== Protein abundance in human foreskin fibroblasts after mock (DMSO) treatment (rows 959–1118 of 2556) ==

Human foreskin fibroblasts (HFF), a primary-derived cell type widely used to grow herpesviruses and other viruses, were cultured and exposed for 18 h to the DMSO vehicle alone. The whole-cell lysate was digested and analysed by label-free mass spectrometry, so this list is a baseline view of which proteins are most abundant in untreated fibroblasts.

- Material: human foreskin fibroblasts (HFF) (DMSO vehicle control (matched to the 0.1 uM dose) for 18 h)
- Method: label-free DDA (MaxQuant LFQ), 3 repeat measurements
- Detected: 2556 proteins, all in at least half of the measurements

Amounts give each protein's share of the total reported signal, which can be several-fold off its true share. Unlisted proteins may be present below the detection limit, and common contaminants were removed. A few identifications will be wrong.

{"Gene": "PLXNB2", "Accession": "O15031", "Description": "Plexin-B2", "Share (%)": 0.018}
{"Gene": "STRN3", "Accession": "Q13033", "Description": "Striatin-3", "Share (%)": 0.018}
{"Gene": "UBAP2L", "Accession": "Q14157", "Description": "Ubiquitin-associated protein 2-like", "Share (%)": 0.018}
{"Gene": "SLC7A5", "Accession": "Q01650", "Description": "Large neutral amino acids transporter small subunit 1", "Share (%)": 0.018}
{"Gene": "RUVBL2", "Accession": "Q9Y230", "Description": "RuvB-like 2", "Share (%)": 0.018}
{"Gene": "HIBADH", "Accession": "P31937", "Description": "3-hydroxyisobutyrate dehydrogenase, mitochondrial", "Share (%)": 0.018}
{"Gene": "BAG2", "Accession": "O95816", "Description": "BAG family molecular chaperone regulator 2", "Share (%)": 0.018}
{"Gene": "ATP2A2", "Accession": "P16615", "Description": "Sarcoplasmic/endoplasmic reticulum calcium ATPase 2", "Share (%)": 0.018}
{"Gene": "TSR1", "Accession": "Q2NL82", "Description": "Pre-rRNA-processing protein TSR1 homolog", "Share (%)": 0.018}
{"Gene": "PITRM1", "Accession": "Q5JRX3", "Description": "Presequence protease, mitochondrial", "Share (%)": 0.018}
{"Gene": "PSMD1", "Accession": "Q99460", "Description": "26S proteasome non-ATPase regulatory subunit 1", "Share (%)": 0.018}
{"Gene": "AP3B1", "Accession": "O00203", "Description": "AP-3 complex subunit beta-1", "Share (%)": 0.018}
{"Gene": "TMPO", "Accession": "P42167", "Description": "Lamina-associated polypeptide 2, isoforms beta/gamma", "Share (%)": 0.018}
{"Gene": "RPL35A", "Accession": "P18077", "Description": "Large ribosomal subunit protein eL33", "Share (%)": 0.018}
{"Gene": "HUWE1", "Accession": "Q7Z6Z7", "Description": "E3 ubiquitin-protein ligase HUWE1", "Share (%)": 0.018}
{"Gene": "HYPK", "Accession": "Q9NX55", "Description": "Huntingtin-interacting protein K", "Share (%)": 0.017}
{"Gene": "SAE1", "Accession": "Q9UBE0", "Description": "SUMO-activating enzyme subunit 1", "Share (%)": 0.017}
{"Gene": "KARS1", "Accession": "Q15046", "Description": "Lysine--tRNA ligase", "Share (%)": 0.017}
{"Gene": "TJP1", "Accession": "Q07157", "Description": "Tight junction protein 1", "Share (%)": 0.017}
{"Gene": "BAG3", "Accession": "O95817", "Description": "BAG family molecular chaperone regulator 3", "Share (%)": 0.017}
{"Gene": "RBBP7", "Accession": "Q16576", "Description": "Histone-binding protein RBBP7", "Share (%)": 0.017}
{"Gene": "MT2A/MT1X/MT1G/…", "Accession": "P02795", "Description": "Metallothionein-2", "Share (%)": 0.017}
{"Gene": "NDUFB10", "Accession": "O96000", "Description": "NADH dehydrogenase [ubiquinone] 1 beta subcomplex subunit 10", "Share (%)": 0.017}
{"Gene": "TSPO", "Accession": "P30536", "Description": "Translocator protein", "Share (%)": 0.017}
{"Gene": "COLGALT1", "Accession": "Q8NBJ5", "Description": "Procollagen galactosyltransferase 1", "Share (%)": 0.017}
{"Gene": "LRRFIP1", "Accession": "Q32MZ4", "Description": "Leucine-rich repeat flightless-interacting protein 1", "Share (%)": 0.017}
{"Gene": "COPS6", "Accession": "Q7L5N1", "Description": "COP9 signalosome complex subunit 6", "Share (%)": 0.017}
{"Gene": "SSRP1", "Accession": "Q08945", "Description": "FACT complex subunit SSRP1", "Share (%)": 0.017}
{"Gene": "STT3A", "Accession": "P46977", "Description": "Dolichyl-diphosphooligosaccharide--protein glycosyltransferase subunit STT3A", "Share (%)": 0.017}
{"Gene": "YAP1", "Accession": "P46937", "Description": "Transcriptional coactivator YAP1", "Share (%)": 0.017}
{"Gene": "NDUFS2", "Accession": "O75306", "Description": "NADH dehydrogenase [ubiquinone] iron-sulfur protein 2, mitochondrial", "Share (%)": 0.017}
{"Gene": "CYFIP1", "Accession": "Q7L576", "Description": "Cytoplasmic FMR1-interacting protein 1", "Share (%)": 0.017}
{"Gene": "PRCP", "Accession": "P42785", "Description": "Lysosomal Pro-X carboxypeptidase", "Share (%)": 0.017}
{"Gene": "TXNDC17", "Accession": "Q9BRA2", "Description": "Thioredoxin domain-containing protein 17", "Share (%)": 0.017}
{"Gene": "DAZAP1", "Accession": "Q96EP5", "Description": "DAZ-associated protein 1", "Share (%)": 0.017}
{"Gene": "TNKS1BP1", "Accession": "Q9C0C2", "Description": "182 kDa tankyrase-1-binding protein", "Share (%)": 0.017}
{"Gene": "KPNA4", "Accession": "O00629", "Description": "Importin subunit alpha-3", "Share (%)": 0.017}
{"Gene": "GET3", "Accession": "O43681", "Description": "ATPase GET3", "Share (%)": 0.017}
{"Gene": "KANK2", "Accession": "Q63ZY3", "Description": "KN motif and ankyrin repeat domain-containing protein 2", "Share (%)": 0.017}
{"Gene": "SNRPB2", "Accession": "P08579", "Description": "U2 small nuclear ribonucleoprotein B''", "Share (%)": 0.017}
{"Gene": "PFDN1", "Accession": "O60925", "Description": "Prefoldin subunit 1", "Share (%)": 0.017}
{"Gene": "SRSF1", "Accession": "Q07955", "Description": "Serine/arginine-rich splicing factor 1", "Share (%)": 0.017}
{"Gene": "APRT", "Accession": "P07741", "Description": "Adenine phosphoribosyltransferase", "Share (%)": 0.017}
{"Gene": "PHPT1", "Accession": "Q9NRX4", "Description": "14 kDa phosphohistidine phosphatase", "Share (%)": 0.017}
{"Gene": "MAPK14", "Accession": "Q16539", "Description": "Mitogen-activated protein kinase 14", "Share (%)": 0.017}
{"Gene": "MXRA7", "Accession": "P84157", "Description": "Matrix-remodeling-associated protein 7", "Share (%)": 0.017}
{"Gene": "COX6A1", "Accession": "P12074", "Description": "Cytochrome c oxidase subunit 6A1, mitochondrial", "Share (%)": 0.017}
{"Gene": "CPPED1", "Accession": "Q9BRF8", "Description": "Serine/threonine-protein phosphatase CPPED1", "Share (%)": 0.017}
{"Gene": "DAP", "Accession": "P51397", "Description": "Death-associated protein 1", "Share (%)": 0.017}
{"Gene": "KRT7", "Accession": "P08729", "Description": "Keratin, type II cytoskeletal 7", "Share (%)": 0.017}
{"Gene": "API5", "Accession": "Q9BZZ5", "Description": "Apoptosis inhibitor 5", "Share (%)": 0.017}
{"Gene": "NDUFA8", "Accession": "P51970", "Description": "NADH dehydrogenase [ubiquinone] 1 alpha subcomplex subunit 8", "Share (%)": 0.017}
{"Gene": "EIF4A3", "Accession": "P38919", "Description": "Eukaryotic initiation factor 4A-III", "Share (%)": 0.017}
{"Gene": "ASS1", "Accession": "P00966", "Description": "Argininosuccinate synthase", "Share (%)": 0.017}
{"Gene": "VARS1", "Accession": "P26640", "Description": "Valine--tRNA ligase", "Share (%)": 0.017}
{"Gene": "RALB", "Accession": "P11234", "Description": "Ras-related protein Ral-B", "Share (%)": 0.017}
{"Gene": "FAM120A", "Accession": "Q9NZB2", "Description": "Constitutive coactivator of PPAR-gamma-like protein 1", "Share (%)": 0.017}
{"Gene": "TMEM33", "Accession": "P57088", "Description": "Transmembrane protein 33", "Share (%)": 0.017}
{"Gene": "CBX3", "Accession": "Q13185", "Description": "Chromobox protein homolog 3", "Share (%)": 0.017}
{"Gene": "PCNA", "Accession": "P12004", "Description": "Proliferating cell nuclear antigen", "Share (%)": 0.017}
{"Gene": "MCTS1/MCTS2", "Accession": "Q9ULC4", "Description": "Malignant T-cell-amplified sequence 1", "Share (%)": 0.017}
{"Gene": "PSMD4", "Accession": "P55036", "Description": "26S proteasome non-ATPase regulatory subunit 4", "Share (%)": 0.016}
{"Gene": "UROD", "Accession": "P06132", "Description": "Uroporphyrinogen decarboxylase", "Share (%)": 0.016}
{"Gene": "RER1", "Accession": "O15258", "Description": "Protein RER1", "Share (%)": 0.016}
{"Gene": "POR", "Accession": "P16435", "Description": "NADPH--cytochrome P450 reductase", "Share (%)": 0.016}
{"Gene": "HNRNPUL1", "Accession": "Q9BUJ2", "Description": "Heterogeneous nuclear ribonucleoprotein U-like protein 1", "Share (%)": 0.016}
{"Gene": "PDCD6", "Accession": "O75340", "Description": "Programmed cell death protein 6", "Share (%)": 0.016}
{"Gene": "CDH2", "Accession": "P19022", "Description": "Cadherin-2", "Share (%)": 0.016}
{"Gene": "MAVS", "Accession": "Q7Z434", "Description": "Mitochondrial antiviral-signaling protein", "Share (%)": 0.016}
{"Gene": "REEP5", "Accession": "Q00765", "Description": "Receptor expression-enhancing protein 5", "Share (%)": 0.016}
{"Gene": "NASP", "Accession": "P49321", "Description": "Nuclear autoantigenic sperm protein", "Share (%)": 0.016}
{"Gene": "HEBP1", "Accession": "Q9NRV9", "Description": "Heme-binding protein 1", "Share (%)": 0.016}
{"Gene": "RAB8A", "Accession": "P61006", "Description": "Ras-related protein Rab-8A", "Share (%)": 0.016}
{"Gene": "DLD", "Accession": "P09622", "Description": "Dihydrolipoyl dehydrogenase, mitochondrial", "Share (%)": 0.016}
{"Gene": "NANS", "Accession": "Q9NR45", "Description": "N-acetylneuraminate-9-phosphate synthase", "Share (%)": 0.016}
{"Gene": "NDUFS1", "Accession": "P28331", "Description": "NADH-ubiquinone oxidoreductase 75 kDa subunit, mitochondrial", "Share (%)": 0.016}
{"Gene": "SNU13", "Accession": "P55769", "Description": "NHP2-like protein 1", "Share (%)": 0.016}
{"Gene": "MYO9B", "Accession": "Q13459", "Description": "Unconventional myosin-IXb", "Share (%)": 0.016}
{"Gene": "C1orf198", "Accession": "Q9H425", "Description": "Uncharacterized protein C1orf198", "Share (%)": 0.016}
{"Gene": "IPO8", "Accession": "O15397", "Description": "Importin-8", "Share (%)": 0.016}
{"Gene": "DNAJC8", "Accession": "O75937", "Description": "DnaJ homolog subfamily C member 8", "Share (%)": 0.016}
{"Gene": "HP1BP3", "Accession": "Q5SSJ5", "Description": "Heterochromatin protein 1-binding protein 3", "Share (%)": 0.016}
{"Gene": "STOML2", "Accession": "Q9UJZ1", "Description": "Stomatin-like protein 2, mitochondrial", "Share (%)": 0.016}
{"Gene": "TXNDC12", "Accession": "O95881", "Description": "Thioredoxin domain-containing protein 12", "Share (%)": 0.016}
{"Gene": "MAGOH/MAGOHB", "Accession": "P61326", "Description": "Protein mago nashi homolog", "Share (%)": 0.016}
{"Gene": "LAMTOR5", "Accession": "O43504", "Description": "Ragulator complex protein LAMTOR5", "Share (%)": 0.016}
{"Gene": "POFUT1", "Accession": "Q9H488", "Description": "GDP-fucose protein O-fucosyltransferase 1", "Share (%)": 0.016}
{"Gene": "UBR4", "Accession": "Q5T4S7", "Description": "E3 ubiquitin-protein ligase UBR4", "Share (%)": 0.016}
{"Gene": "PRRC1", "Accession": "Q96M27", "Description": "Protein PRRC1", "Share (%)": 0.016}
{"Gene": "NUCB2", "Accession": "P80303", "Description": "Nucleobindin-2", "Share (%)": 0.016}
{"Gene": "NEK7", "Accession": "Q8TDX7", "Description": "Serine/threonine-protein kinase Nek7", "Share (%)": 0.016}
{"Gene": "TMEM109", "Accession": "Q9BVC6", "Description": "Voltage-gated monoatomic cation channel TMEM109", "Share (%)": 0.016}
{"Gene": "RAI14", "Accession": "Q9P0K7", "Description": "Ankycorbin", "Share (%)": 0.016}
{"Gene": "LTA4H", "Accession": "P09960", "Description": "Leukotriene A-4 hydrolase", "Share (%)": 0.016}
{"Gene": "ASPH", "Accession": "Q12797", "Description": "Aspartyl/asparaginyl beta-hydroxylase", "Share (%)": 0.016}
{"Gene": "ADK", "Accession": "P55263", "Description": "Adenosine kinase", "Share (%)": 0.016}
{"Gene": "FARSB", "Accession": "Q9NSD9", "Description": "Phenylalanine--tRNA ligase beta subunit", "Share (%)": 0.016}
{"Gene": "GLRX3", "Accession": "O76003", "Description": "Glutaredoxin-3", "Share (%)": 0.016}
{"Gene": "ACOT7", "Accession": "O00154", "Description": "Cytosolic acyl coenzyme A thioester hydrolase", "Share (%)": 0.016}
{"Gene": "GOLGB1", "Accession": "Q14789", "Description": "Golgin subfamily B member 1", "Share (%)": 0.016}
{"Gene": "C1QBP", "Accession": "Q07021", "Description": "Complement component 1 Q subcomponent-binding protein, mitochondrial", "Share (%)": 0.016}
{"Gene": "OSTF1", "Accession": "Q92882", "Description": "Osteoclast-stimulating factor 1", "Share (%)": 0.016}
{"Gene": "CLPTM1L", "Accession": "Q96KA5", "Description": "Lipid scramblase CLPTM1L", "Share (%)": 0.016}
{"Gene": "VDAC3", "Accession": "Q9Y277", "Description": "Non-selective voltage-gated ion channel VDAC3", "Share (%)": 0.016}
{"Gene": "TMED9", "Accession": "Q9BVK6", "Description": "Transmembrane emp24 domain-containing protein 9", "Share (%)": 0.016}
{"Gene": "UBE2M", "Accession": "P61081", "Description": "NEDD8-conjugating enzyme Ubc12", "Share (%)": 0.016}
{"Gene": "SMC1A", "Accession": "Q14683", "Description": "Structural maintenance of chromosomes protein 1A", "Share (%)": 0.016}
{"Gene": "ATP5MK", "Accession": "Q96IX5", "Description": "ATP synthase F(0) complex subunit k, mitochondrial", "Share (%)": 0.016}
{"Gene": "COL5A1", "Accession": "P20908", "Description": "Collagen alpha-1(V) chain", "Share (%)": 0.016}
{"Gene": "MYO6", "Accession": "Q9UM54", "Description": "Unconventional myosin-VI", "Share (%)": 0.015}
{"Gene": "GCN1", "Accession": "Q92616", "Description": "Stalled ribosome sensor GCN1", "Share (%)": 0.015}
{"Gene": "FIS1", "Accession": "Q9Y3D6", "Description": "Mitochondrial fission 1 protein", "Share (%)": 0.015}
{"Gene": "PRKACA", "Accession": "P17612", "Description": "cAMP-dependent protein kinase catalytic subunit alpha", "Share (%)": 0.015}
{"Gene": "FKBP2", "Accession": "P26885", "Description": "Peptidyl-prolyl cis-trans isomerase FKBP2", "Share (%)": 0.015}
{"Gene": "PAICS", "Accession": "P22234", "Description": "Bifunctional phosphoribosylaminoimidazole carboxylase/phosphoribosylaminoimidazole succinocarboxamide synthetase", "Share (%)": 0.015}
{"Gene": "SUB1", "Accession": "P53999", "Description": "Activated RNA polymerase II transcriptional coactivator p15", "Share (%)": 0.015}
{"Gene": "GPX8", "Accession": "Q8TED1", "Description": "Probable glutathione peroxidase 8", "Share (%)": 0.015}
{"Gene": "TAX1BP3", "Accession": "O14907", "Description": "Tax1-binding protein 3", "Share (%)": 0.015}
{"Gene": "UFM1", "Accession": "P61960", "Description": "Ubiquitin-fold modifier 1", "Share (%)": 0.015}
{"Gene": "COPS2", "Accession": "P61201", "Description": "COP9 signalosome complex subunit 2", "Share (%)": 0.015}
{"Gene": "FEN1", "Accession": "P39748", "Description": "Flap endonuclease 1", "Share (%)": 0.015}
{"Gene": "COPZ1", "Accession": "P61923", "Description": "Coatomer subunit zeta-1", "Share (%)": 0.015}
{"Gene": "EIF1/EIF1B", "Accession": "P41567", "Description": "Eukaryotic translation initiation factor 1", "Share (%)": 0.015}
{"Gene": "FLII", "Accession": "Q13045", "Description": "Protein flightless-1 homolog", "Share (%)": 0.015}
{"Gene": "UBA2", "Accession": "Q9UBT2", "Description": "SUMO-activating enzyme subunit 2", "Share (%)": 0.015}
{"Gene": "NAA50", "Accession": "Q9GZZ1", "Description": "N-alpha-acetyltransferase 50", "Share (%)": 0.015}
{"Gene": "NMT1", "Accession": "P30419", "Description": "Glycylpeptide N-tetradecanoyltransferase 1", "Share (%)": 0.015}
{"Gene": "EIF2B3", "Accession": "Q9NR50", "Description": "Translation initiation factor eIF2B subunit gamma", "Share (%)": 0.015}
{"Gene": "CRYZ", "Accession": "Q08257", "Description": "Quinone oxidoreductase", "Share (%)": 0.015}
{"Gene": "BOLA2", "Accession": "Q9H3K6", "Description": "BolA-like protein 2", "Share (%)": 0.015}
{"Gene": "SWAP70", "Accession": "Q9UH65", "Description": "Switch-associated protein 70", "Share (%)": 0.015}
{"Gene": "LRPAP1", "Accession": "P30533", "Description": "Alpha-2-macroglobulin receptor-associated protein", "Share (%)": 0.015}
{"Gene": "NPTN", "Accession": "Q9Y639", "Description": "Neuroplastin", "Share (%)": 0.015}
{"Gene": "NUCB1", "Accession": "Q02818", "Description": "Nucleobindin-1", "Share (%)": 0.015}
{"Gene": "BUB3", "Accession": "O43684", "Description": "Mitotic checkpoint protein BUB3", "Share (%)": 0.015}
{"Gene": "GGH", "Accession": "Q92820", "Description": "Gamma-glutamyl hydrolase", "Share (%)": 0.015}
{"Gene": "HACD3", "Accession": "Q9P035", "Description": "Very-long-chain (3R)-3-hydroxyacyl-CoA dehydratase 3", "Share (%)": 0.015}
{"Gene": "GMPPA", "Accession": "Q96IJ6", "Description": "Mannose-1-phosphate guanylyltransferase regulatory subunit alpha", "Share (%)": 0.015}
{"Gene": "QDPR", "Accession": "P09417", "Description": "Dihydropteridine reductase", "Share (%)": 0.015}
{"Gene": "REXO2", "Accession": "Q9Y3B8", "Description": "Oligoribonuclease, mitochondrial", "Share (%)": 0.015}
{"Gene": "DDAH1", "Accession": "O94760", "Description": "N(G),N(G)-dimethylarginine dimethylaminohydrolase 1", "Share (%)": 0.015}
{"Gene": "EWSR1", "Accession": "Q01844", "Description": "RNA-binding protein EWS", "Share (%)": 0.015}
{"Gene": "SLIRP", "Accession": "Q9GZT3", "Description": "SRA stem-loop-interacting RNA-binding protein, mitochondrial", "Share (%)": 0.015}
{"Gene": "LAMB1", "Accession": "P07942", "Description": "Laminin subunit beta-1", "Share (%)": 0.015}
{"Gene": "ARL3", "Accession": "P36405", "Description": "ADP-ribosylation factor-like protein 3", "Share (%)": 0.015}
{"Gene": "ENG", "Accession": "P17813", "Description": "Endoglin", "Share (%)": 0.015}
{"Gene": "PITPNB", "Accession": "P48739", "Description": "Phosphatidylinositol transfer protein beta isoform", "Share (%)": 0.015}
{"Gene": "MOGS", "Accession": "Q13724", "Description": "Mannosyl-oligosaccharide glucosidase", "Share (%)": 0.015}
{"Gene": "IDE", "Accession": "P14735", "Description": "Insulin-degrading enzyme", "Share (%)": 0.015}
{"Gene": "TMX3", "Accession": "Q96JJ7", "Description": "Protein disulfide-isomerase TMX3", "Share (%)": 0.015}
{"Gene": "COL12A1", "Accession": "Q99715", "Description": "Collagen alpha-1(XII) chain", "Share (%)": 0.015}
{"Gene": "GCLM", "Accession": "P48507", "Description": "Glutamate--cysteine ligase regulatory subunit", "Share (%)": 0.015}
{"Gene": "FABP3", "Accession": "P05413", "Description": "Fatty acid-binding protein, heart", "Share (%)": 0.015}
{"Gene": "DSP", "Accession": "P15924", "Description": "Desmoplakin", "Share (%)": 0.015}
{"Gene": "MGST1", "Accession": "P10620", "Description": "Microsomal glutathione S-transferase 1", "Share (%)": 0.015}
{"Gene": "ARPC1A", "Accession": "Q92747", "Description": "Actin-related protein 2/3 complex subunit 1A", "Share (%)": 0.015}
{"Gene": "NCKAP1", "Accession": "Q9Y2A7", "Description": "Nck-associated protein 1", "Share (%)": 0.015}
{"Gene": "CNP", "Accession": "P09543", "Description": "2',3'-cyclic-nucleotide 3'-phosphodiesterase", "Share (%)": 0.015}
{"Gene": "PNP", "Accession": "P00491", "Description": "Purine nucleoside phosphorylase", "Share (%)": 0.015}
{"Gene": "CPNE3", "Accession": "O75131", "Description": "Copine-3", "Share (%)": 0.015}